Rattus norvegicus Pard6b (Par-6 family cell polarity regulator beta)

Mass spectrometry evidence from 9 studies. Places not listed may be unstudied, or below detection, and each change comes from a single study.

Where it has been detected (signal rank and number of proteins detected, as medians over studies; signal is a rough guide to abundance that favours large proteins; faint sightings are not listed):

• urine  no. 830 of 1900 (1 study)
• lung  no. 1700 of 7600 (2 studies, 1300 to 2200)
• glomerulus  no. 2000 of 6200 (1 study)
• PC12 cells  no. 1600 of 3900 (1 study)
• kidney  no. 2800 of 7300 (3 studies, 1900 to 3000)
• kidney tubules  no. 2600 of 5900 (1 study)
• INS-1E cells  no. 3500 of 10000 (1 study)
• heart primordium  no. 3200 of 7200 (1 study)
• primitive heart tube  no. 3200 of 7100 (1 study)
• frontal cortex  no. 4500 of 6700 (1 study)

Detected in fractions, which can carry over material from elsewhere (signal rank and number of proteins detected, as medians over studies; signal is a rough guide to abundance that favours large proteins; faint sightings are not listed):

• INS-1E cells, cytoplasm  no. 1700 of 6800 (1 study)

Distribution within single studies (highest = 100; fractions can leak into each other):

• lung 100, kidney 70, testis 28
• fractions of INS-1E cells: cytoplasm 100, whole 37, nucleus 34, membranes 9

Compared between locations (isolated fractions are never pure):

• cytoplasm vs total lysate, in Rattus norvegicus INS-1E cells: 2.1x higher (n=3)
• membrane fraction vs total lysate, in Rattus norvegicus INS-1E cells: 4.9x lower (n=3)